**PA0659 (DUF805 domain-containing protein), Pseudomonas aeruginosa**

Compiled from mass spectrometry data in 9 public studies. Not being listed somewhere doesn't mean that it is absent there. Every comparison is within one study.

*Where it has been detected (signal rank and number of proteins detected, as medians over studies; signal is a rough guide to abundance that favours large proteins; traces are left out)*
* cultured cells (Pseudomonas aeruginosa with Pseudomonas phage WCHPA-P1): rank 510 of 3400 (1 study)
* cultured cells (Pseudomonas aeruginosa with Pseudomonas phage phiKZ): rank 910 of 3000 (2 studies, 610 to 1200)
* cultured cells: rank 1100 of 3300 (7 studies, 590 to 1600)
* intracellular in epithelial cells (Pseudomonas aeruginosa with Homo sapiens): rank 1300 of 4200 (1 study)

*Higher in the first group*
* carbenicillin (4 h) vs untreated 4 h control — Pseudomonas aeruginosa clinical isolate LESB58 grown in cation-adjusted Mueller-Hinton broth — 4.6× (n=4)
* carbenicillin (4 h) vs untreated 4 h control — Pseudomonas aeruginosa clinical isolate LESlike1 grown in cation-adjusted Mueller-Hinton broth — 2.2× (n=4)

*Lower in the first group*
* 10 µM D3 vs DMSO — Pseudomonas aeruginosa PAO1 cells — 1.9× (n=4)